**Chrnd, Acetylcholine receptor subunit delta in Rattus norvegicus [P25110]**

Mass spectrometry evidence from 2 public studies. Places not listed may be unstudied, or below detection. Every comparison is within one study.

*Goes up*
• 1 day of differentiation vs undifferentiated myoblasts [membrane-enriched fraction of rat L6 myoblast cell line differentiated into myotubes]: 2.1-fold (n=3)
• 3 days of differentiation vs undifferentiated myoblasts [membrane-enriched fraction of rat L6 myoblast cell line differentiated into myotubes]: 1.7-fold (n=3)
• 7-day myotubes vs undifferentiated myoblasts [membrane-enriched fraction of rat L6 myoblast cell line differentiated into myotubes]: 3.4-fold (n=3)

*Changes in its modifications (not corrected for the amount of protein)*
• S379 and/or S380 phosphorylation (P25110): DNP vs untreated [differentiated rat L6 myotubes]: 1.9-fold higher (n=4)
• S385 phosphorylation (P25110): DNP vs untreated [differentiated rat L6 myotubes]: 2.1-fold higher (n=4)